== PF3D7_1359600 (K Homology domain-containing protein) in Plasmodium falciparum ==

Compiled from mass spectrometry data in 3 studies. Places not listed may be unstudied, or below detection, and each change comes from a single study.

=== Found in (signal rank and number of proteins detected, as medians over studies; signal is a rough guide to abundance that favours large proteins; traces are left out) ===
* asexual blood stage (Plasmodium falciparum with Homo sapiens); no. 1400 of 5900 (1 study)
* cultured cells; no. 1200 of 3500 (1 study)
* gametocytes; no. 2700 of 4300 (1 study)

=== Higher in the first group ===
* Plasmodium falciparum gametocytes in cultured human red blood cells | GD1 knockout vs wild type, day 3 | 2.1× (n=5)
* Plasmodium falciparum gametocytes in cultured human red blood cells | GD1 knockout vs wild type, day 5 | 1.7× (n=5)